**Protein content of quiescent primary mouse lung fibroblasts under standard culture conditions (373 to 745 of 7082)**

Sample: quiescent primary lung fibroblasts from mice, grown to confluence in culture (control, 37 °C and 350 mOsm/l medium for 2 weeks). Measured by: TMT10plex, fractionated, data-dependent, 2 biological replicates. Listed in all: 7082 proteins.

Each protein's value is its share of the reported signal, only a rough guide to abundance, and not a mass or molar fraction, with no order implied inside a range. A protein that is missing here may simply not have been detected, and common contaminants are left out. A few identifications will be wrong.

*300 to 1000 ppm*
{"gene": "Abcc1", "accession": "O35379"}
{"gene": "Acaca", "accession": "Q5SWU9"}
{"gene": "Acads", "accession": "Q07417"}
{"gene": "Acadvl", "accession": "P50544"}
{"gene": "Aco1", "accession": "P28271"}
{"gene": "Acot2", "accession": "Q9QYR9"}
{"gene": "Acot9/Acot10", "accession": "Q9R0X4"}
{"gene": "Acsl4", "accession": "Q9QUJ7"}
{"gene": "Actr1a", "accession": "P61164"}
{"gene": "Actr2", "accession": "P61161"}
{"gene": "Adh5", "accession": "P28474"}
{"gene": "Adk", "accession": "P55264"}
{"gene": "Afdn", "accession": "Q9QZQ1"}
{"gene": "Agl", "accession": "F8VPN4"}
{"gene": "Agrn", "accession": "A2ASQ1"}
{"gene": "Aifm1", "accession": "Q9Z0X1"}
{"gene": "Aimp1", "accession": "P31230"}
{"gene": "Ak1", "accession": "Q9R0Y5"}
{"gene": "Akr1a1", "accession": "Q9JII6"}
{"gene": "Aldh6a1", "accession": "Q9EQ20"}
{"gene": "Aldh7a1", "accession": "Q9DBF1"}
{"gene": "Aldh9a1", "accession": "Q9JLJ2"}
{"gene": "Aldoc", "accession": "P05063"}
{"gene": "Alpl", "accession": "P09242"}
{"gene": "Angptl7", "accession": "Q8R1Q3"}
{"gene": "Ano6", "accession": "Q6P9J9"}
{"gene": "Anp32a", "accession": "O35381"}
{"gene": "Ap1b1", "accession": "O35643"}
{"gene": "Ap2a1", "accession": "P17426"}
{"gene": "Arhgap1", "accession": "Q5FWK3"}
{"gene": "Arhgdia", "accession": "Q99PT1"}
{"gene": "Arpc2", "accession": "Q9CVB6"}
{"gene": "Atl3", "accession": "Q91YH5"}
{"gene": "Atp1b1", "accession": "P14094"}
{"gene": "Atp5f1c", "accession": "Q91VR2"}
{"gene": "Atp5pf", "accession": "P97450"}
{"gene": "Atp6v1b2", "accession": "P62814"}
{"gene": "Banf1", "accession": "O54962"}
{"gene": "Bcap31", "accession": "Q61335"}
{"gene": "Bmp1", "accession": "P98063"}
{"gene": "Bmper", "accession": "Q8CJ69"}
{"gene": "Bzw1", "accession": "Q9CQC6"}
{"gene": "Cacybp", "accession": "Q9CXW3"}
{"gene": "Cad", "accession": "B2RQC6"}
{"gene": "Calm3/Calm2/Calm1", "accession": "P0DP28"}
{"gene": "Camk2d", "accession": "Q6PHZ2"}
{"gene": "Camk2g", "accession": "Q923T9"}
{"gene": "Capn1", "accession": "O35350"}
{"gene": "Capza2", "accession": "P47754"}
{"gene": "Cast", "accession": "P51125"}
{"gene": "Cat", "accession": "P24270"}
{"gene": "Cavin2", "accession": "Q63918"}
{"gene": "Cd81", "accession": "P35762"}
{"gene": "Cdc37", "accession": "Q61081"}
{"gene": "Cdc42bpb", "accession": "Q7TT50"}
{"gene": "Cfl2", "accession": "P45591"}
{"gene": "Chd4", "accession": "Q6PDQ2"}
{"gene": "Chmp4b", "accession": "Q9D8B3"}
{"gene": "Ckb", "accession": "Q04447"}
{"gene": "Clic1", "accession": "Q9Z1Q5"}
{"gene": "Clybl", "accession": "Q8R4N0"}
{"gene": "Cndp2", "accession": "Q9D1A2"}
{"gene": "Cnn1", "accession": "Q08091"}
{"gene": "Cnn3", "accession": "Q9DAW9"}
{"gene": "Cnot1", "accession": "Q6ZQ08"}
{"gene": "Col11a1", "accession": "Q61245"}
{"gene": "Col3a1", "accession": "P08121"}
{"gene": "Col4a2", "accession": "P08122"}
{"gene": "Col6a3", "accession": "E9PWQ3"}
{"gene": "Colgalt1", "accession": "Q8K297"}
{"gene": "Cops4", "accession": "O88544"}
{"gene": "Coro1c", "accession": "Q9WUM4"}
{"gene": "Cp", "accession": "Q61147"}
{"gene": "Cpe", "accession": "Q00493"}
{"gene": "Creld2", "accession": "Q9CYA0"}
{"gene": "Cse1l", "accession": "Q9ERK4"}
{"gene": "Csrp1", "accession": "P97315"}
{"gene": "Ctla2a", "accession": "P12399"}
{"gene": "Ctnnb1", "accession": "Q02248"}
{"gene": "Ctnnd1", "accession": "P30999"}
{"gene": "Ctsb", "accession": "P10605"}
{"gene": "Ctsl", "accession": "P06797"}
{"gene": "Cttn", "accession": "Q60598"}
{"gene": "Cul1", "accession": "Q9WTX6"}
{"gene": "Cul3", "accession": "Q9JLV5"}
{"gene": "Cul4b", "accession": "A2A432"}
{"gene": "Cxadr", "accession": "P97792"}
{"gene": "Cyfip1", "accession": "Q7TMB8"}
{"gene": "Dbn1", "accession": "Q9QXS6"}
{"gene": "Dbt", "accession": "P53395"}
{"gene": "Dctn2", "accession": "Q99KJ8"}
{"gene": "Ddah1", "accession": "Q9CWS0"}
{"gene": "Ddx39b", "accession": "Q9Z1N5"}
{"gene": "Ddx46", "accession": "Q569Z5"}
{"gene": "Decr1", "accession": "Q9CQ62"}
{"gene": "Dhrs1", "accession": "Q99L04"}
{"gene": "Dhx15", "accession": "O35286"}
{"gene": "Dhx9", "accession": "E9QNN1"}
{"gene": "Diaph1", "accession": "O08808"}
{"gene": "Dld", "accession": "O08749"}
{"gene": "Dnaja2", "accession": "Q9QYJ0"}
{"gene": "Dnajb11", "accession": "Q99KV1"}
{"gene": "Dnajc13", "accession": "G3X922"}
{"gene": "Dnajc3", "accession": "Q91YW3"}
{"gene": "Dnm1l", "accession": "Q8K1M6"}
{"gene": "Dnm2", "accession": "Q3T9X3"}
{"gene": "Dnpep", "accession": "Q9Z2W0"}
{"gene": "Dock5", "accession": "B2RY04"}
{"gene": "Dpp3", "accession": "Q99KK7"}
{"gene": "Dpysl2", "accession": "O08553"}
{"gene": "Dync1li1", "accession": "Q8R1Q8"}
{"gene": "Echs1", "accession": "Q8BH95"}
{"gene": "Ecm1", "accession": "Q61508"}
{"gene": "Ecpas", "accession": "Q6PDI5"}
{"gene": "Ehd2", "accession": "Q8BH64"}
{"gene": "Eif2s3x", "accession": "Q9Z0N1"}
{"gene": "Eif3c", "accession": "Q8R1B4"}
{"gene": "Eif3d", "accession": "O70194"}
{"gene": "Eif3l", "accession": "Q8QZY1"}
{"gene": "Eif4g2", "accession": "Q62448"}
{"gene": "Eif5a", "accession": "P63242"}
{"gene": "Eif5b", "accession": "Q05D44"}
{"gene": "Emc1", "accession": "Q8C7X2"}
{"gene": "Epb41l2", "accession": "O70318"}
{"gene": "Ephx1", "accession": "Q9D379"}
{"gene": "Ephx2", "accession": "P34914"}
{"gene": "Erp29", "accession": "P57759"}
{"gene": "Erp44", "accession": "Q9D1Q6"}
{"gene": "Esyt2", "accession": "Q3TZZ7"}
{"gene": "Etf1", "accession": "Q8BWY3"}
{"gene": "Etfa", "accession": "Q99LC5"}
{"gene": "Fam162a", "accession": "Q9D6U8"}
{"gene": "Farsb", "accession": "Q9WUA2"}
{"gene": "Fbl", "accession": "P35550"}
{"gene": "Fech", "accession": "Q4QRK2"}
{"gene": "Fermt2", "accession": "Q8CIB5"}
{"gene": "Fkbp4", "accession": "P30416"}
{"gene": "Flii", "accession": "Q9JJ28"}
{"gene": "Fubp1", "accession": "Q3TUE1"}
{"gene": "Gart", "accession": "Q64737"}
{"gene": "Gatm", "accession": "Q9D964"}
{"gene": "Gbe1", "accession": "Q9D6Y9"}
{"gene": "Gdi1", "accession": "P50396"}
{"gene": "Gfpt1", "accession": "P47856"}
{"gene": "Gnb2", "accession": "P62880"}
{"gene": "Golga4", "accession": "Q91VW5"}
{"gene": "Got1", "accession": "P05201"}
{"gene": "Grpel1", "accession": "Q99LP6"}
{"gene": "Gspt1/Gspt2", "accession": "Q8R050"}
{"gene": "Gsr", "accession": "P47791"}
{"gene": "Gstm2", "accession": "P15626"}
{"gene": "Gys1", "accession": "Q9Z1E4"}
{"gene": "H4c1", "accession": "P62806"}
{"gene": "H6pd", "accession": "Q8CFX1"}
{"gene": "Hadh", "accession": "Q61425"}
{"gene": "Hadhb", "accession": "Q99JY0"}
{"gene": "Hcfc1", "accession": "Q61191"}
{"gene": "Hdgf", "accession": "P51859"}
{"gene": "Hist1h2af/Hist1h2ap/Hist1h2ao/…", "accession": "Q8CGP5"}
{"gene": "Hnrnpa1", "accession": "P49312"}
{"gene": "Hnrnpa2b1", "accession": "O88569"}
{"gene": "Hnrnpab", "accession": "Q99020"}
{"gene": "Hnrnph1", "accession": "O35737"}
{"gene": "Hnrnpr", "accession": "Q8VHM5"}
{"gene": "Hsd17b10", "accession": "O08756"}
{"gene": "Hsd17b4", "accession": "P51660"}
{"gene": "Hspa4l", "accession": "P48722"}
{"gene": "Hspb1", "accession": "P14602"}
{"gene": "Huwe1", "accession": "Q7TMY8"}
{"gene": "Iars2", "accession": "Q8BIJ6"}
{"gene": "Icam1", "accession": "P13597"}
{"gene": "Ifi47", "accession": "Q61635"}
{"gene": "Igf2r", "accession": "Q07113"}
{"gene": "Ilk", "accession": "O55222"}
{"gene": "Impdh2", "accession": "P24547"}
{"gene": "Itga5", "accession": "P11688"}
{"gene": "Itga7", "accession": "Q61738"}
{"gene": "Itgb1", "accession": "P09055"}
{"gene": "Itpr1", "accession": "P11881"}
{"gene": "Itpr3", "accession": "P70227"}
{"gene": "Khsrp", "accession": "Q3U0V1"}
{"gene": "Klc1", "accession": "Q7TNF4"}
{"gene": "Lama4", "accession": "P97927"}
{"gene": "Lap3", "accession": "Q9CPY7"}
{"gene": "Lgals3", "accession": "P16110"}
{"gene": "Lims1", "accession": "A0A0R4J005"}
{"gene": "Lpp", "accession": "Q8BFW7"}
{"gene": "Lrp2", "accession": "A2ARV4"}
{"gene": "Lrpprc", "accession": "Q6PB66"}
{"gene": "Lta4h", "accession": "P24527"}
{"gene": "Ltbp1", "accession": "Q8CG19"}
{"gene": "Man2a1", "accession": "P27046"}
{"gene": "Map1a", "accession": "Q9QYR6"}
{"gene": "Map2k1", "accession": "P31938"}
{"gene": "Map4", "accession": "P27546"}
{"gene": "Mapk1", "accession": "P63085"}
{"gene": "Mars1", "accession": "Q68FL6"}
{"gene": "Matr3", "accession": "Q8K310"}
{"gene": "Mdh1", "accession": "P14152"}
{"gene": "Mia3", "accession": "Q8BI84"}
{"gene": "Mlec", "accession": "Q6ZQI3"}
{"gene": "Mmp3", "accession": "P28862"}
{"gene": "Mthfd1", "accession": "Q922D8"}
{"gene": "Mybbp1a", "accession": "Q7TPV4"}
{"gene": "Myef2", "accession": "Q8C854"}
{"gene": "Myo7a", "accession": "P97479"}
{"gene": "Naa15", "accession": "Q80UM3"}
{"gene": "Naga", "accession": "Q9QWR8"}
{"gene": "Nckap1", "accession": "P28660"}
{"gene": "Ndufs1", "accession": "Q91VD9"}
{"gene": "Nherf1", "accession": "P70441"}
{"gene": "Niban1", "accession": "Q3UW53"}
{"gene": "Niban2", "accession": "Q8R1F1"}
{"gene": "Nnt", "accession": "Q61941"}
{"gene": "Nomo1", "accession": "Q6GQT9"}
{"gene": "Nono", "accession": "Q99K48"}
{"gene": "Nt5e", "accession": "Q61503"}
{"gene": "Nucb2", "accession": "P81117"}
{"gene": "Numa1", "accession": "E9Q7G0"}
{"gene": "Nup93", "accession": "Q8BJ71"}
{"gene": "Opa1", "accession": "P58281"}
{"gene": "P3h1", "accession": "Q3V1T4"}
{"gene": "Pacsin2", "accession": "Q9WVE8"}
{"gene": "Pafah1b1", "accession": "P63005"}
{"gene": "Paics", "accession": "Q9DCL9"}
{"gene": "Parva", "accession": "Q9EPC1"}
{"gene": "Pcbp1", "accession": "P60335"}
{"gene": "Pcyox1", "accession": "Q9CQF9"}
{"gene": "Pdha1", "accession": "P35486"}
{"gene": "Pdhb", "accession": "Q9D051"}
{"gene": "Pdia5", "accession": "Q921X9"}
{"gene": "Pdlim5", "accession": "Q8CI51"}
{"gene": "Pdxdc1", "accession": "Q99K01"}
{"gene": "Pebp1", "accession": "P70296"}
{"gene": "Pgd", "accession": "Q9DCD0"}
{"gene": "Phb1", "accession": "P67778"}
{"gene": "Phb2", "accession": "O35129"}
{"gene": "Picalm", "accession": "Q7M6Y3"}
{"gene": "Pitrm1", "accession": "Q8K411"}
{"gene": "Plod1", "accession": "Q9R0E2"}
{"gene": "Plod3", "accession": "Q9R0E1"}
{"gene": "Plxna1", "accession": "P70206"}
{"gene": "Plxnb2", "accession": "B2RXS4"}
{"gene": "Pnp", "accession": "P23492"}
{"gene": "Pofut2", "accession": "Q8VHI3"}
{"gene": "Ppa1", "accession": "Q9D819"}
{"gene": "Ppfibp1", "accession": "Q8C8U0"}
{"gene": "Ppid", "accession": "Q9CR16"}
{"gene": "Ppp1ca", "accession": "P62137"}
{"gene": "Ppp1r12a", "accession": "Q9DBR7"}
{"gene": "Ppp2ca", "accession": "P63330"}
{"gene": "Ppp2r2a", "accession": "Q6P1F6"}
{"gene": "Prdx2", "accession": "Q61171"}
{"gene": "Prelp", "accession": "Q9JK53"}
{"gene": "Prkcsh", "accession": "O08795"}
{"gene": "Prpf40a", "accession": "Q9R1C7"}
{"gene": "Psat1", "accession": "Q99K85"}
{"gene": "Psma3", "accession": "O70435"}
{"gene": "Psma4", "accession": "Q9R1P0"}
{"gene": "Psma5", "accession": "Q9Z2U1"}
{"gene": "Psma6", "accession": "Q9QUM9"}
{"gene": "Psma7", "accession": "Q9Z2U0"}
{"gene": "Psmc5", "accession": "P62196"}
{"gene": "Psmc6", "accession": "P62334"}
{"gene": "Psmd11", "accession": "Q8BG32"}
{"gene": "Psmd12", "accession": "Q9D8W5"}
{"gene": "Psmd13", "accession": "Q9WVJ2"}
{"gene": "Psme1", "accession": "P97371"}
{"gene": "Ptbp1", "accession": "P17225"}
{"gene": "Ptgs1", "accession": "P22437"}
{"gene": "Ptpn13", "accession": "Q64512"}
{"gene": "Ptpn23", "accession": "Q6PB44"}
{"gene": "Pygl", "accession": "Q9ET01"}
{"gene": "Qars1", "accession": "Q8BML9"}
{"gene": "Rab11b", "accession": "P46638"}
{"gene": "Ran", "accession": "P62827"}
{"gene": "Raph1", "accession": "F2Z3U3"}
{"gene": "Rcn1", "accession": "Q05186"}
{"gene": "Rdx", "accession": "P26043"}
{"gene": "Rhoa", "accession": "Q9QUI0"}
{"gene": "Rock2", "accession": "P70336"}
{"gene": "Rpl10a", "accession": "P53026"}
{"gene": "Rpl12", "accession": "P35979"}
{"gene": "Rpl17", "accession": "Q9CPR4"}
{"gene": "Rpl23", "accession": "P62830"}
{"gene": "Rpl5", "accession": "P47962"}
{"gene": "Rpl7", "accession": "P14148"}
{"gene": "Rpl9", "accession": "P51410"}
{"gene": "Rplp0", "accession": "Q5FWB6"}
{"gene": "Rpn2", "accession": "Q9DBG6"}
{"gene": "Rps12", "accession": "P63323"}
{"gene": "Rps17", "accession": "P63276"}
{"gene": "Rps19", "accession": "Q9CZX8"}
{"gene": "Rps2", "accession": "P25444"}
{"gene": "Rps4x", "accession": "P62702"}
{"gene": "Rps7", "accession": "P62082"}
{"gene": "Rsu1", "accession": "Q01730"}
{"gene": "Rtcb", "accession": "Q99LF4"}
{"gene": "RTRAF", "accession": "Q9CQE8"}
{"gene": "S100a10", "accession": "P08207"}
{"gene": "Sae1", "accession": "Q9R1T2"}
{"gene": "Samhd1", "accession": "Q60710"}
{"gene": "Sbds", "accession": "P70122"}
{"gene": "Sec23ip", "accession": "Q6NZC7"}
{"gene": "Sec24c", "accession": "Q8CGF4"}
{"gene": "Sec24d", "accession": "Q6NXL1"}
{"gene": "Sec63", "accession": "Q8VHE0"}
{"gene": "Sema3c", "accession": "Q62181"}
{"gene": "Septin7", "accession": "O55131"}
{"gene": "Septin9", "accession": "Q80UG5"}
{"gene": "Serbp1", "accession": "Q9CY58"}
{"gene": "Serpinb9b", "accession": "Q9DAV6"}
{"gene": "Set", "accession": "Q9EQU5"}
{"gene": "Sf3a1", "accession": "Q8K4Z5"}
{"gene": "Sf3a3", "accession": "Q9D554"}
{"gene": "Sf3b2", "accession": "Q3UJB0"}
{"gene": "Sf3b3", "accession": "Q921M3"}
{"gene": "Sh3bgrl", "accession": "Q9JJU8"}
{"gene": "Sil1", "accession": "Q9EPK6"}
{"gene": "Slc25a12", "accession": "Q8BH59"}
{"gene": "Slc25a4", "accession": "P48962"}
{"gene": "Slc25a5", "accession": "P51881"}
{"gene": "Slc3a2", "accession": "P10852"}
{"gene": "Slit3", "accession": "Q9WVB4"}
{"gene": "Smc1a", "accession": "Q9CU62"}
{"gene": "Smc3", "accession": "Q9CW03"}
{"gene": "Snx2", "accession": "Q9CWK8"}
{"gene": "Spag9", "accession": "B8X349"}
{"gene": "Spr", "accession": "Q64105"}
{"gene": "Srp54", "accession": "P14576"}
{"gene": "Srp68", "accession": "Q8BMA6"}
{"gene": "Srp72", "accession": "F8VQC1"}
{"gene": "Ssb", "accession": "P32067"}
{"gene": "Stk24", "accession": "Q99KH8"}
{"gene": "Stt3a", "accession": "P46978"}
{"gene": "Sucla2", "accession": "Q9Z2I9"}
{"gene": "Suclg2", "accession": "Q9Z2I8"}
{"gene": "Supt16h", "accession": "Q920B9"}
{"gene": "Svil", "accession": "Q8K4L3"}
{"gene": "Swap70", "accession": "Q6A028"}
{"gene": "Tcerg1", "accession": "Q8CGF7"}
{"gene": "Tes", "accession": "P47226"}
{"gene": "Tfrc", "accession": "Q62351"}
{"gene": "Thbs2", "accession": "Q03350"}
{"gene": "Thop1", "accession": "Q8C1A5"}
{"gene": "Thsd4", "accession": "Q3UTY6"}
{"gene": "Tjp1", "accession": "P39447"}
{"gene": "Tkfc", "accession": "Q8VC30"}
{"gene": "Tmod3", "accession": "Q9JHJ0"}
{"gene": "Tmpo", "accession": "Q61033"}
{"gene": "Tnks1bp1", "accession": "P58871"}
{"gene": "Tnpo1", "accession": "Q8BFY9"}
{"gene": "Trap1", "accession": "Q9CQN1"}
{"gene": "Trip11", "accession": "E9Q512"}
{"gene": "Tubb5", "accession": "P99024"}
{"gene": "Tufm", "accession": "Q8BFR5"}
{"gene": "Txnl1", "accession": "Q8CDN6"}
{"gene": "Uaca", "accession": "Q8CGB3"}
{"gene": "Uba52", "accession": "P62984"}
{"gene": "Uba6", "accession": "Q8C7R4"}
{"gene": "Ube2n", "accession": "P61089"}
{"gene": "Upf1", "accession": "Q9EPU0"}
{"gene": "Usp14", "accession": "Q9JMA1"}
{"gene": "Usp9x", "accession": "P70398"}
{"gene": "Vapa", "accession": "Q9WV55"}
{"gene": "Vat1", "accession": "Q62465"}
{"gene": "Vbp1", "accession": "P61759"}
{"gene": "Vdac2", "accession": "Q60930"}
{"gene": "Vdac3", "accession": "Q60931"}
{"gene": "Vps35", "accession": "Q9EQH3"}
{"gene": "Xpnpep1", "accession": "Q6P1B1"}
{"gene": "Ywhah", "accession": "P68510"}
{"gene": "Ywhaq", "accession": "P68254"}